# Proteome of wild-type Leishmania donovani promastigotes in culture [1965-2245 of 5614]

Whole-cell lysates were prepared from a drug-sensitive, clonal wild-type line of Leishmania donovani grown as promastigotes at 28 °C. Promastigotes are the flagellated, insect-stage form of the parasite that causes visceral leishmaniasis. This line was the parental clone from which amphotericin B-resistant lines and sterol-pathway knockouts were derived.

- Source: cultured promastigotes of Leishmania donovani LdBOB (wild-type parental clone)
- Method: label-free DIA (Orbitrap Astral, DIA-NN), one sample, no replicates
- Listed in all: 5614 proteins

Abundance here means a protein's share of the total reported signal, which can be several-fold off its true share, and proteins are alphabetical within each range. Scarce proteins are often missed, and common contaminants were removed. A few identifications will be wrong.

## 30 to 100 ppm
symbol	protein id	name
CGC20_10935	A0A3S7X6N6	nicotinate phosphoribosyltransferase
CGC20_1105	A0A3S5H5Y7	Electron transfer flavoprotein-ubiquinone oxidoreductase
CGC20_13025	A0A3S5H7J7	Threonylcarbamoyl-AMP synthase
CGC20_13030	A0A3Q8IEQ8	DNA-directed RNA polymerase-like protein
CGC20_13590	A0A3S5H7J0	Tctex-1 family protein
CGC20_14805	A0A3S7X9P6	30S Ribosomal protein S17-like protein
CGC20_15280	A0A3Q8IIF2	Alb1 family protein
CGC20_16185	A0A3S7WX91	Palmitoyltransferase
CGC20_17020	A0A3S7WSM7	GPN-loop GTPase
CGC20_18750	A0A3Q8IGX1	Cytochrome b5-like Heme/Steroid binding domain containing protein, putative
CGC20_20270	A0A3S5H5N5	Trm112p-like family protein
CGC20_20615	A0A3Q8IHK1	AP-1 complex subunit gamma
CGC20_20830	A0A3S7X8D8	LicD family protein
CGC20_21125	A0A3S5H7X3	Patatin-like phospholipase family protein
CGC20_21410	A0A3Q8INE3	AP complex subunit sigma
CGC20_21910	A0A3Q8ILA8	SET domain containing protein, putative
CGC20_22165	A0A3S7WWQ0	Hypothetical_protein_conserved
CGC20_22755	A0A3Q8IB10	Hypothetical_protein_conserved
CGC20_23305	A0A3S5H640	Ribosomal Proteins L2, C-terminal domain family protein
CGC20_23820	A0A3Q8IHN7	Uncharacterized protein
CGC20_24045	A0A3S7WPA7	Leucine Rich repeats (2 copies) family protein
CGC20_24440	A0A3S5H5H3	Hypothetical_protein_conserved
CGC20_24680	A0A3S7X2U2	Mitochondrial carrier family protein
CGC20_2475	A0A3Q8IKK8	malate dehydrogenase
CGC20_24975	A0A504XNX0	C-8 sterol isomerase-like protein
CGC20_25970	A0A3S7X222	Protein phosphatase inhibitor 2 (IPP-2) family protein
CGC20_26200	A0A504XIY8	Sec1 family protein
CGC20_26420	A0A3Q8IGN4	HORMA domain family protein
CGC20_26630	A0A3Q8IDG9	Hypothetical_protein_conserved
CGC20_29540	A0A3S7XAD6	Leucine-rich repeat family protein
CGC20_29660	A0A3S7XAI6	Hypothetical_protein_conserved
CGC20_31795	A0A3S7WVW4	SSU ribosomal protein, mitochondrial, putative
CGC20_32255	A0A3S7X0Z8	Large ribosomal subunit protein uL11m
CGC20_32530	A0A504XEK7	C3H1-type domain-containing protein
CGC20_33190	A0A3Q8ID94	Hypothetical_protein_conserved
CGC20_33390	A0A3Q8IFM5	Mitochondrial carrier family protein
CGC20_34835	A0A3S7X607	Hypothetical_protein_conserved
CGC20_34865	A0A3S7X5X5	Tubulin-specific chaperone A
CGC20_35095	A0A3S7X628	Ribosomal RNA-processing protein 43
CGC20_35265	A0A3Q8IHH3	Hypothetical_protein_conserved
CGC20_35490	A0A3Q8IB48	Spinocerebellar ataxia type 10 protein domain containing protein, putative
CGC20_36250	A0A3Q8IA98	Hypothetical_protein_conserved
CGC20_36370	A0A3S5H6W8	Alpha/beta hydrolase family protein
CGC20_36875	A0A3Q8IDS2	ADP-ribosylation factor-like protein 6
CGC20_37170	A0A451EJG9	3' exoribonuclease family, domain 1 protein
CGC20_38320	A0A504XZU0	Poly(A) polymerase
CGC20_39345	A0A3Q8IJQ4	CDP-alcohol phosphatidyltransferase family protein
CGC20_5530	A0A3Q8ICC5	ADP-ribosylation factor family protein
CGC20_5755	A0A504XUF6	FAD binding domain family protein
CGC20_7620	A0A3Q8IBR6	Protein YIPF
CGC20_7780	A0A3Q8I7K7	Rhodanese-like domain containing protein, putative
CGC20_8510	A0A3S7WVQ8	Autophagy-related protein
CGC20_8630	A0A504WYF7	Cation efflux family protein
CGC21_10355	A0A3S5H5Y8	Uncharacterized protein
CGC21_10860	A0A3S5H7Q7	RNA binding protein, putative
CGC21_11010	E9BN23	Uncharacterized protein
CGC21_11355	A0A3S7X4J5	Sphingosine N-acyltransferase, putative
CGC21_11755	E9BMM4	Uncharacterized protein
CGC21_12655	A0A3S7XAC2	Ubiquitin-ribosomal protein eL40 fusion protein
CGC21_13140	E9BTM4	STAG domain family protein
CGC21_13175	A0A3Q8IQS7	Universal minicircle sequence binding protein (UMSBP), putative
CGC21_13560	E9BTW2	EF-hand domain-containing protein
CGC21_13980	A0A3S5H831	Transmembrane protein
CGC21_14365	A0A3S7XBD7	RNA pol II accessory factor, Cdc73 family protein
CGC21_15135	E9BUS7	L-2-hydroxyglutarate dehydrogenase, mitochondrial
CGC21_15360	E9BUX6	Uncharacterized protein
CGC21_15425	E9BUY8	Uncharacterized protein
CGC21_15740	E9BGM3	Cap-specific mRNA (nucleoside-2'-O-)-methyltransferase
CGC21_16945	E9BGH0	Fatty acid hydroxylase family protein
CGC21_17945	E9B795	Acidocalcisomal exopolyphosphatase, putative
CGC21_19415	E9BE30	Calcyphosin
CGC21_19535	E9BE06	Clathrin light chain
CGC21_19545	A0A3S7WV59	J domain-containing protein
CGC21_20425	A0A3Q8ID45	NAD synthase family protein
CGC21_20450	E9BNT3	DNA polymerase alpha subunit B
CGC21_21400	E9BPD3	3-hydroxyisobutyryl-CoA hydrolase
CGC21_21810	E9BK92	Uncharacterized protein
CGC21_21900	E9BKB4	SNARE associated Golgi family protein
CGC21_22145	A0A3Q8IAY9	SMP-30/Gluconolaconase/LRE-like region containing protein, putative
CGC21_22730	A0A3S7X1Y8	Translation initiation factor eIF2B subunit gamma
CGC21_22850	A0A3Q8IE10	2OG-Fe(II) oxygenase family protein
CGC21_22980	E9BK32	Sodium/sulphate symporter, putative
CGC21_23785	A0A3Q8I8Q6	Amastin surface glycofamily protein
CGC21_23870	A0A3S7WQY1	Dehydrogenase-like protein
CGC21_24440	E9B8N6	Leucine zipper transcription factor-like protein 1
CGC21_24575	A0A3S7WU83	Uncharacterized protein
CGC21_25635	A0A3S7X7J0	Leucine-rich repeat protein, putative
CGC21_26360	E9BR11	Coiled-coil domain-containing protein 6
CGC21_26455	E9BR30	Protein phosphatase 2C family protein
CGC21_26600	E9BR69	serine O-acetyltransferase
CGC21_2740	A0A3S7WNS4	Integral membrane protein
CGC21_27505	A0A3Q8IHP7	Uncharacterized protein
CGC21_28145	E9BKS2	EF-hand domain-containing protein
CGC21_28810	A0A3Q8IEI0	RNA polymerase-associated protein CTR9, putative
CGC21_28900	E9BL81	START domain family protein
CGC21_29055	E9BEW1	Uncharacterized protein
CGC21_29830	A0A3S5H4Y1	Uncharacterized protein
CGC21_3025	A0A3Q8IB14	Phosphodiesterase
CGC21_30370	A0A3S7X0Z1	protein-tyrosine-phosphatase
CGC21_30430	A0A3S7X0X4	ICAM-like surface protein
CGC21_30865	A0A3Q8IE91	Translation initiation factor eIF2B subunit delta
CGC21_32250	A0A3Q8ICA3	Sedlin, N-terminal conserved region containing protein, putative
CGC21_32370	A0A3S7X044	FtsJ-like methyltransferase family protein
CGC21_32790	E9BFP5	Nucleoporin
CGC21_32795	E9BFP4	EF-hand domain-containing protein
CGC21_32820	A0A3Q8IAL1	SEP domain containing protein, putative
CGC21_33005	A0A3S5H6M9	SURF1-like protein
CGC21_33355	A0A3Q8I9L1	Actin family protein
CGC21_33785	A0A3S7WW87	Uncharacterized protein
CGC21_34360	E9BFD1	Thymidine kinase
CGC21_35195	E9BLH6	Mitochondrial oligo_U binding protein TBRGG1, putative
CGC21_35220	A0A3S7X350	Alpha N-terminal protein methyltransferase 1
CGC21_35705	A0A3S7X3F0	Splicing factor 3a, putative
CGC21_36050	E9BM10	Uncharacterized protein
CGC21_37375	A0A3S7X732	50S ribosome-binding GTPase family protein
CGC21_37500	A0A3Q8IDV7	Acid Phosphatase, putative
CGC21_38475	E9BPV8	Mpv17 / PMP22 family protein
CGC21_4000	E9BD97	Uncharacterized protein
CGC21_4660	E9BBT5	Amastin surface glycofamily protein
CGC21_4885	A0A3S7WT20	Uncharacterized protein
CGC21_5170	E9BC34	Uncharacterized protein
CGC21_5755	E9BRR2	FAM13A-like domain-containing protein
CGC21_5780	E9BRR7	Uncharacterized protein
CGC21_6130	A0A3S7X915	Flavocytochrome c family protein
CGC21_6240	A0A3S7X906	Peroxisome targeting signal 1 receptor, putative
CGC21_6490	A0A3Q8IPF8	ATP11 family protein
CGC21_6720	E9BSB5	WD domain, G-beta repeat family protein
CGC21_7040	E9BSI2	Uncharacterized protein
CGC21_7225	A0A3Q8IPV2	Uncharacterized protein
CGC21_7600	A0A3S5H806	FYVE zinc finger family protein
CGC21_7795	E9BSZ5	Parkin co-regulated family protein
CGC21_8520	E9BHJ4	non-specific serine/threonine protein kinase
CGC21_8765	A0A3S7WZ46	Surp module family protein
CGC21_9315	A0A3S5H5G0	Protein kinase domain family protein
CGC21_9510	E9B8E4	LSM domain family protein
CGC21_9730	A0A3S5H5L5	Uncharacterized protein
CGC21_9890	E9BB11	Glutathione S-transferase, N-terminal domain family protein
DHO	H9D0Z2	Amidohydrolase family protein
GIM1	P90634	RING-type E3 ubiquitin transferase (cysteine targeting)
LDBPK_010160	A0A451EJ73	LSM domain containing protein, putative
LDBPK_010570	E9B7C1	Uncharacterized protein
LDBPK_013360	E9B7V2	MYND-like zinc finger domain-containing protein
LDBPK_030460	E9B7R4	Ankyrin repeats (3 copies) family protein
LDBPK_030600	E9B7S8	MP99, putative
LDBPK_030610	E9B7S9	Uncharacterized protein
LDBPK_030690	E9B7T7	Aminoacyl-tRNA editing domain containing protein, putative
LDBPK_030890	E9B7V9	inorganic diphosphatase
LDBPK_041220	E9B887	Leucine Rich repeat, putative
LDBPK_050060	E9B896	Major vault protein
LDBPK_050150	E9B8A5	Leucine Rich repeat family protein
LDBPK_050400	E9B8D0	Structural maintenance of chromosomes protein
LDBPK_060630	A0A3S5H5R2	Carbonic anhydrase
LDBPK_070440	E9B939	HECT-type E3 ubiquitin transferase
LDBPK_070690	E9B962	Uncharacterized protein
LDBPK_080230	E9B9C8	Ubiquitin-activating enzyme-like protein
LDBPK_090090	E9B9P5	RNA helicase
LDBPK_090800	E9B9W7	Acyl-CoA binding protein, putative
LDBPK_091160	A0A3S7WQT3	Hypothetical_protein_conserved
LDBPK_091280	E9BA13	AAA family ATPase, putative
LDBPK_100610	A0A3S7WR50	Zinc binding dehydrogenase-like protein
LDBPK_101260	E9BAH0	Small GTP-binding protein Rab7, putative
LDBPK_110140	A0A3Q8I8Y8	Cell cycle sequence binding phosphoprotein (RBP45), putative
LDBPK_110850	E9BAS3	Alpha/beta hydrolase family, putative
LDBPK_120010	E9BAX4	Translation_initiation_factor_EIF-2b_alpha_subuni t_putative/GeneDB:LmjF.12.0010
LDBPK_120720	E9BB52	PDZ domain-containing protein
LDBPK_130140	A0A3S7WSB9	Hypothetical_protein_conserved
LDBPK_130860	E9BBG0	Uncharacterized protein
LDBPK_131250	E9BBJ9	AAA domain/Dpy-30 motif containing protein, putative
LDBPK_140040	E9BBN9	Bifunctional helicase and thymine dioxygenase JBP2
LDBPK_140220	E9BBQ7	PX domain-containing protein
LDBPK_140260	E9BBR1	VWFA domain-containing protein
LDBPK_140420	E9BBS7	Uncharacterized protein
LDBPK_140440	E9BBS9	mRNA capping enzyme, beta chain, putative
LDBPK_141160	A0A3S7WT35	Mannose-P-dolichol utilization defect 1 protein homolog
LDBPK_150460	E9BC87	Uncharacterized protein
LDBPK_150990	E9BCD9	Calmodulin-like protein
LDBPK_151150	A0A3S5H6V5	Hypothetical_protein_conserved
LDBPK_161280	E9BCY2	Uncharacterized protein
LDBPK_161570	E9BD08	Kinesin, putative
LDBPK_161630	E9BD14	Endoplasmic reticulum oxidoreductin, putative
LDBPK_170240	E9BD45	Uncharacterized protein
LDBPK_170720	E9BD93	Alpha/beta hydrolase family protein
LDBPK_171020	E9BDC3	ATP-dependent RNA helicase, putative
LDBPK_181500	E9BDY1	P-type H+-ATPase, putative
LDBPK_190980	E9BE91	Guanine nucleotide-binding protein subunit beta-like protein
LDBPK_191220	A0A3Q8IDC8	Hypothetical_protein_conserved
LDBPK_200940	E9BEP1	Transmembrane protein, conserved
LDBPK_201130	E9BER2	Uncharacterized protein
LDBPK_201550	E9BEV4	Hypothetical_protein_conserved
LDBPK_210230	E9BF08	Uncharacterized protein
LDBPK_211550	E9BFE1	Prokaryotic-type class I peptide chain release factors domain-containing protein
LDBPK_211570	E9BFE3	Uncharacterized protein
LDBPK_212030	A0A3Q8IC10	Hypothetical_protein_conserved
LDBPK_220360	E9BFQ5	50S ribosome-binding GTPase/Dynamin family, putative
LDBPK_220980	E9BFW4	Uncharacterized protein
LDBPK_221100	A0A3Q8ICA2	Hypothetical_protein_conserved
LDBPK_221220	E9BFY7	Intraflagellar transport protein-like protein
LDBPK_221240	E9BFY9	Uncharacterized protein
LDBPK_231280	E9BGE2	Scavenger mRNA decapping enzyme C-term binding/HIT domain containing protein, putative
LDBPK_231610	E9BGH5	Elongator complex protein 3
LDBPK_240010	E9BGL3	Protein-serine/threonine kinase
LDBPK_240090	E9BGM1	DUF3592 domain-containing protein
LDBPK_240600	E9BGS2	Uncharacterized protein
LDBPK_241350	E9BGZ8	Cyclophilin 8, putative
LDBPK_251090	I7HD01	Frataxin-like protein, mitochondrial
LDBPK_251730	E9BHS7	Uncharacterized protein
LDBPK_251940	A0A3Q8IDD5	TLP18.3, Psb32 and MOLO-1 founding proteins of phosphatase, putative
LDBPK_252290	E9BHY3	DnaJ domain family protein
LDBPK_260430	A0A3S7WZN6	Hypothetical_protein_conserved
LDBPK_260460	E9BI59	Importin N-terminal domain-containing protein
LDBPK_261160	E9BIC8	Uncharacterized protein
LDBPK_261350	E9BIE7	Guanine nucleotide-binding protein-like 1
LDBPK_261400	E9BIF2	MORN repeat/FYVE zinc finger containing protein, putative
LDBPK_261450	E9BIF7	Farnesyltransferase beta subunit
LDBPK_262510	E9BIR2	GRIP domain-containing protein
LDBPK_262540	E9BIR5	Protein kinase, putative
LDBPK_262580	A0A3S7X089	Hypothetical_protein_conserved
LDBPK_270390	E9BIX3	Nucleoporin, putative
LDBPK_270800	E9BJ14	XRN 5'-3' exonuclease N-terminus, putative
LDBPK_270840	E9BJ18	ATP-binding cassette protein subfamily A, member 9, putative
LDBPK_271800	E9BJB0	Uncharacterized protein
LDBPK_280410	A0A3S7X154	FAD synthase
LDBPK_281480	E9BJL9	Haloacid dehalogenase-like hydrolase, putative
LDBPK_281540	E9BJM5	DNA polymerase kappa
LDBPK_281720	E9BJP3	Kelch motif/Galactose oxidase, central domain containing protein, putative
LDBPK_282000	E9BJS1	Bms1-type G domain-containing protein
LDBPK_282330	E9BJV4	Uncharacterized protein
LDBPK_282570	E9BJX7	tRNA (adenine(58)-N(1))-methyltransferase
LDBPK_283020	A0A3Q8IDD8	Beta-lactamase, putative
LDBPK_290070	A0A3Q8IF56	QA-SNARE protein putative
LDBPK_290280	E9BKH4	Uncharacterized protein
LDBPK_290560	E9BKK2	Exonuclease, putative
LDBPK_291090	E9BKQ5	Uncharacterized protein
LDBPK_291510	E9BKU9	RNA binding protein, putative
LDBPK_300190	E9BLB4	Uncharacterized protein
LDBPK_300590	E9BLF3	Spliceosome-associated protein, putative
LDBPK_300600	A0A3S7X311	AMP-binding enzyme, putative
LDBPK_301280	E9BLM1	NadR/Ttd14 AAA domain-containing protein
LDBPK_301420	E9BLN5	non-specific serine/threonine protein kinase
LDBPK_302880	A0A3S7X3T3	Hypothetical_protein_conserved
LDBPK_310100	E9BMD2	Uncharacterized protein
LDBPK_310950	E9BML9	Sodium stibogluconate resistance protein, putative
LDBPK_312830	A0A3Q8IGE1	Endoplasmic Reticulum-Golgi Intermediate Compartment (ERGIC)/Endoplasmic reticulum vesicle transporter, putative
LDBPK_320480	E9BNF2	Leucine Rich repeat family protein
LDBPK_322580	E9BP09	SAM-dependent MTase RsmB/NOP-type domain-containing protein
LDBPK_322870	E9BP38	Uncharacterized protein
LDBPK_322940	E9BP45	Transmembrane protein
LDBPK_322990	E9BP50	Dynein axonemal assembly factor 4
LDBPK_323350	E9BP85	IQ calmodulin-binding motif family protein
LDBPK_323370	A0A3S7X619	NADH dehydrogenase subunit NI8M, putative
LDBPK_323900	E9BPE0	tRNA(Phe) 7-[(3-amino-3-carboxypropyl)-4-demethylwyosine(37)-N(4)]-methyltransferase
LDBPK_330570	E9BPY6	Uncharacterized protein
LDBPK_330670	A0A3S7X6J3	Intraflagellar transport protein 57/55, putative
LDBPK_330700	E9BPZ9	Uncharacterized protein
LDBPK_330870	E9BQ16	2,4-dienoyl-coa reductase fadh1, putative
LDBPK_331080	A0A3S7X6L4	Geranylgeranyl transferase type-2 subunit alpha
LDBPK_332650	E9BPK3	UDP-N-acetylglucosamine diphosphorylase
LDBPK_332740	E9BPL2	Enoyl-CoA hydratase/Enoyl-CoA isomerase/3-hydroxyacyl-CoA dehydrogenase, putative
LDBPK_340050	E9BQF9	Cleft_lip_and_palate_transmembrane_protein_1_(CLP TM1)_putative/Pfam:PF05602
LDBPK_340500	E9BQK4	Calcium channel protein, putative
LDBPK_340520	A0A3Q8II79	Splicing factor ptsr1 interacting protein, putative
LDBPK_340730	E9BQM7	Uncharacterized protein
LDBPK_342180	E9BR16	Aminotransferase class IV, putative
LDBPK_343690	E9BRG7	Dynein heavy chain, putative
LDBPK_350850	E9BRW1	NADH-dependent fumarate reductase-like protein
LDBPK_351010	E9BRX7	UBX domain-containing protein
LDBPK_351480	A0A3Q8IPA3	Choline/ethanolamine kinase, putative
LDBPK_352510	E9BSC1	Ribosomal RNA-processing protein 7 C-terminal domain-containing protein
LDBPK_352960	A0A3S7X9I4	Dynein light chain, putative
LDBPK_353940	A0A3Q8IJD6	Hypothetical_protein_conserved
LDBPK_354050	E9BSS5	MAP kinase kinase-like protein
LDBPK_354220	E9BSU2	Elongation factor 1-alpha, putative
LDBPK_355080	E9BT27	SPRY domain/HECT-domain (Ubiquitin-transferase)
LDBPK_361920	E9BTQ1	ATP-dependent RNA helicase
LDBPK_362840	E9BTZ3	Uncharacterized protein
LDBPK_364350	E9BUE3	DNA-directed RNA polymerase I subunit, putative
LDBPK_364620	E9BUH0	Probable eukaryotic initiation factor 4A
LDBPK_365050	A0A3S7XBP3	WD domain, G-beta repeat, putative
LDBPK_365900	E9BUU7	DUF3456 domain-containing protein
LDBPK_366150	E9BUX2	Non-specific serine/threonine protein kinase
LDBPK_366810	E9BV37	NUC153 domain-containing protein